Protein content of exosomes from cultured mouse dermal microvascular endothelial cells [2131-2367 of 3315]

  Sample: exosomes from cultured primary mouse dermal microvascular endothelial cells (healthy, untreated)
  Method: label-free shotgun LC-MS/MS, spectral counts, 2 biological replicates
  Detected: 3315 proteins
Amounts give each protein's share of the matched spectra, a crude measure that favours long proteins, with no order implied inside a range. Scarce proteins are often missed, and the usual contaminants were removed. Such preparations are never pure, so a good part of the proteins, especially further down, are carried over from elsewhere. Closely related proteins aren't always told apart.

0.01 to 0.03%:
Abca4: known location: membrane and endoplasmic reticulum; Abca5: known location: Golgi and lysosome; Acadl: known location: mitochondrion; Adamts12: known location: secreted and extracellular space; Adgrb2: known location: cell membrane and secreted; Adrm1: known location: cytoplasm and nucleus; Ahctf1: known location: chromosome and centromere; Aldh2: known location: mitochondrion; Anln: known location: nucleus and cytoplasm; Anp32c; Ap1s1/Ap1s2: known location: Golgi and cytoplasmic vesicle membrane; Apc2: known location: cytoplasm and cytoskeleton; Apoe: known location: secreted and extracellular space; Arhgap17: known location: membrane and cytoplasm; Armc3; Arsk: known location: secreted and lysosome; Atp10a: known location: cell membrane and endoplasmic reticulum; Atp1a4: known location: cell membrane; Atp2c1: known location: Golgi.
Atp8b3: known location: cytoplasmic vesicle and secretory vesicle; Brcc3: known location: nucleus and cytoplasm; Brd4: known location: nucleus and chromosome; Brsk2: known location: cytoplasm and cytoskeleton; Bub3: known location: nucleus and chromosome; Cables2; Cacna1a: known location: cell membrane; Caprin1: known location: cytoplasm and cytoplasmic ribonucleoprotein granule; Cavin2: known location: cytoplasm and cytosol; Ccdc181: known location: cytoplasm and cytoskeleton; Celsr3: known location: cell membrane; Cep85: known location: cytoplasm and cytoskeleton; Cfap54: known location: cytoplasm and cytoskeleton; Chst2: known location: Golgi; Cilp: known location: secreted and extracellular space; Cit: known location: cytoplasm; Cmas: known location: nucleus; Cntrl: known location: cytoplasm and cytoskeleton; Col11a1: known location: secreted and extracellular space.
Cops6: known location: cytoplasm and nucleus; Cox4i1: known location: mitochondrion; Crmp1: known location: cytoplasm and cytoskeleton; Ctcf: known location: nucleus and nucleoplasm; Ctps1: known location: cytoplasm and cytosol; Cul1; Cul2: known location: nucleus; Ddx18: known location: nucleus and nucleolus; Ddx39a/Ddx39b: known location: nucleus and cytoplasm; Dicer1: known location: cytoplasm; Dnm1: known location: cell membrane and membrane; Dock10: known location: nucleus and cytoplasm; Drg1: known location: nucleus and cytoplasm; Dync1li2: known location: cytoplasm and cytoskeleton; Edn2: known location: secreted; Egfr: known location: cell membrane and endoplasmic reticulum; Ehd3: known location: recycling endosome membrane and cell membrane; Eif2b2: known location: cytoplasm and cytosol; Eif2d: known location: cytoplasm.
Eif3i: known location: cytoplasm; Eif4a3: known location: nucleus and cytoplasm; Elapor2: known location: cell membrane; Elavl1: known location: cytoplasm and nucleus; Elob: known location: nucleus; Epc1: known location: nucleus and cytoplasm; Erbb3: known location: membrane; Ero1b: known location: endoplasmic reticulum; Fbxl3: known location: nucleus and cytoplasm; Flii: known location: nucleus and cytoplasm; Frem2: known location: cell membrane; Fus: known location: nucleus; Galc: known location: lysosome; Gcm1: known location: nucleus; Get3: known location: cytoplasm and endoplasmic reticulum; Gpat4: known location: endoplasmic reticulum; Gpatch8; Grin2b: known location: cell membrane and postsynaptic cell membrane; Gtf2f1: known location: nucleus.
H1-2/H1-4/H1-3/…: known location: nucleus and chromosome; Hapln1: known location: secreted and extracellular space; Hcfc1: known location: nucleus and cytoplasm; Hdac2: known location: nucleus and cytoplasm; Heph: known location: basolateral cell membrane; Hira: known location: nucleus and pml body; Hivep3: known location: cytoplasm and nucleus; Hmgb1: known location: nucleus and cytoplasm; Hnrnpa2b1: known location: nucleus and nucleoplasm; Hnrnpl: known location: nucleus and nucleoplasm; Hnrnpll; Hsd17b12: known location: endoplasmic reticulum; Hspa13: known location: microsome and endoplasmic reticulum; Hspa9: known location: mitochondrion and nucleus; Ift122: known location: cell projection and cilium; Igbp1: known location: cytoplasm; Igf2bp2: known location: nucleus and cytoplasm; Iho1: known location: chromosome; Ildr2: known location: endoplasmic reticulum and cell junction.
Ints10: known location: nucleus; Invs: known location: cytoplasm and cytoskeleton; Ipmk: known location: nucleus; Iqsec2: known location: cytoplasm; Itgb5: known location: cell membrane; Jmjd1c: known location: nucleus; Kansl1l; Kat14: known location: nucleus and cytoplasm; Kat6a: known location: nucleus and nucleolus; Kdf1: known location: cytoplasm and cell junction; Khnyn; Kiaa0753: known location: cytoplasm and cytoskeleton; Klra7: known location: membrane; Knl1: known location: nucleus and chromosome; Lamc2: known location: secreted and extracellular space; Lamc3: known location: secreted and extracellular space; Leo1: known location: nucleus; Lrrc59: known location: microsome membrane and endoplasmic reticulum; Lsm4: known location: nucleus.
Ly6e: known location: cell membrane; Map3k20: known location: cytoplasm and nucleus; Map3k4: known location: cytoplasm and perinuclear region; Mapre1: known location: cytoplasm and cytoskeleton; Mcm4: known location: nucleus and chromosome; Med13: known location: nucleus; Mllt10: known location: nucleus; Mphosph9: known location: cytoplasm and cytoskeleton; Msh6: known location: nucleus and chromosome; Mtus1: known location: mitochondrion and Golgi; Mybpc3; Myh7: known location: cytoplasm and myofibril; Mylk: known location: cytoplasm and cell projection; Myo7a: known location: cytoplasm and cell cortex; Narf: known location: nucleus; Ncapg2: known location: nucleus; Nexmif: known location: nucleus and cytoplasm; Nomo1: known location: endoplasmic reticulum; Nsmf: known location: nucleus and cytoplasm.
Nxf1: known location: nucleus and nucleoplasm; Nyap1; Osbp2: known location: membrane and cytoplasmic vesicle; Osbpl11/Osbpl10: known location: late endosome membrane and Golgi; Osbpl8: known location: endoplasmic reticulum and nucleus; Otog: known location: apical cell membrane and secreted; Pam: known location: cytoplasmic vesicle and secretory vesicle membrane; Pdcd11: known location: nucleus and nucleolus; Pde2a: known location: cytoplasm and mitochondrion; Pes1: known location: nucleus and nucleolus; Pgbd5: known location: nucleus; Pik3c2a: known location: cell membrane and cytoplasmic vesicle; Pkdcc: known location: secreted and Golgi; Pkn1: known location: cytoplasm and nucleus; Pol; Polq: known location: nucleus and chromosome; Ppp1cb: known location: cytoplasm and nucleus; Ppp1r7: known location: nucleus; Ppp2r5a: known location: cytoplasm and nucleus.
Prmt1: known location: nucleus and nucleoplasm; Prmt5: known location: cytoplasm and nucleus; Prpf40a: known location: nucleus; Psmd7; Ptgs2: known location: microsome membrane and endoplasmic reticulum; Ptk2b: known location: cytoplasm and perinuclear region; Ptprz1: known location: cell membrane and secreted; Q3UST5 (UPF0764 protein C16orf89 homolog): known location: secreted; Rab38: known location: cell membrane and cytoplasmic vesicle; Rab3gap1: known location: cytoplasm and endoplasmic reticulum; Rad50: known location: nucleus and chromosome; Rad52: known location: nucleus; Rbl1: known location: nucleus; Rgs9: known location: membrane; Rhoc: known location: cell membrane and cleavage furrow; Rimoc1: known location: cytoplasm and cytosol; Rpl29: known location: cytoplasm; Rps27: known location: cytoplasm and nucleus; Rps7: known location: cytoplasm and cytoskeleton.
Rrm1: known location: cytoplasm; Rrp12: known location: nucleus and nucleolus; Rsl1d1: known location: nucleus and nucleolus; Rttn: known location: cytoplasm and cytoskeleton; Safb: known location: nucleus; Sash1: known location: cytoplasm; Sbno1: known location: nucleus; Scamp3: known location: membrane; Scn1a: known location: cell membrane; Scp2: known location: cytoplasm and peroxisome; Scrt1: known location: nucleus; Scyl2: known location: cytoplasmic vesicle and clathrin-coated vesicle; Sec13: known location: cytoplasmic vesicle and copii-coated vesicle membrane; Sec23ip: known location: cytoplasmic vesicle and copii-coated vesicle membrane; Sema4d: known location: cell membrane; Serpinf1: known location: secreted and melanosome; Sh3bp5l; Sim1: known location: nucleus; Sin3b: known location: nucleus.
Skor2/Skor1: known location: nucleus and cytoplasm; Skt: known location: cytoplasm and cytoskeleton; Slc27a1: known location: cell membrane and mitochondrion; Smchd1: known location: chromosome; Snrk: known location: nucleus; Snrpa1: known location: nucleus; Snrpd3: known location: cytoplasm and cytosol; Spry2: known location: cytoplasm and cytoskeleton; Srm; Srp54: known location: nucleus and cytoplasm; Ssh1: known location: cytoplasm and cytoskeleton; Stag1: known location: nucleus and chromosome; Stat1: known location: cytoplasm and nucleus; Stx19: known location: cell membrane and cytoplasm; Tasor: known location: nucleus and chromosome; Tax1bp1: known location: cytoplasm and mitochondrion; Tbc1d10a: known location: cell projection and microvillus; Tbc1d31: known location: cytoplasm and cytoskeleton; Tdrd6: known location: cytoplasm.
Tex14: known location: cytoplasm and midbody; Thrap3: known location: nucleus and nucleoplasm; Tmeff1: known location: cell membrane; Top3a: known location: mitochondrion; Topbp1: known location: nucleus and chromosome; Tpr: known location: nucleus and nuclear pore complex; Trak1: known location: cytoplasm and nucleus; Trap1: known location: mitochondrion; Trim28: known location: nucleus; U2af1: known location: nucleus; Uggt1: known location: endoplasmic reticulum; Usp7: known location: nucleus and cytoplasm; Utp15: known location: nucleus and nucleolus; Vcpip1: known location: nucleus and cytoplasm; Vdac1: known location: mitochondrion and cell membrane; Vdac3: known location: mitochondrion and membrane; Vwa5b1: known location: secreted; Vwa8: known location: mitochondrion; Washc4: known location: early endosome.
Wasl: known location: cytoplasm and cytoskeleton; Xirp2: known location: cell junction; Zfp91: known location: nucleus; Zmpste24: known location: endoplasmic reticulum and nucleus; Znf462: known location: nucleus.

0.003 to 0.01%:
Ankrd27: known location: early endosome and late endosome; Glyr1: known location: nucleus and chromosome; Homer3: known location: cytoplasm and postsynaptic density; Lrp8: known location: cell membrane and secreted.